== Bacillus subtilis ppnKA (NAD kinase 1) ==

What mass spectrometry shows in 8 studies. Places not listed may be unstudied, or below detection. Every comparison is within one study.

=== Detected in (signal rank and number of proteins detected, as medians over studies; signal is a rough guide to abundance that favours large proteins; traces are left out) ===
pellicle biofilm  no. 800 of 2500 (1 study)
cultured cells  no. 780 of 1700 (6 studies, 490 to 1000)
spores and germinating cells  no. 830 of 1500 (1 study)

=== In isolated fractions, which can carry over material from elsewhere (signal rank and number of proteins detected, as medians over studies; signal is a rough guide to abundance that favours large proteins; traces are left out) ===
cultured cells, soluble fraction  no. 450 of 1700 (1 study)

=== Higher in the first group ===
30 min at 54 °C vs before heat shock, ymcA deletion — Bacillus subtilis cultures grown in LB medium at 37 °C — 2.1x (n=3)
60 min at 54 °C vs before heat shock, ymcA deletion — Bacillus subtilis cultures grown in LB medium at 37 °C — 2.3x (n=3)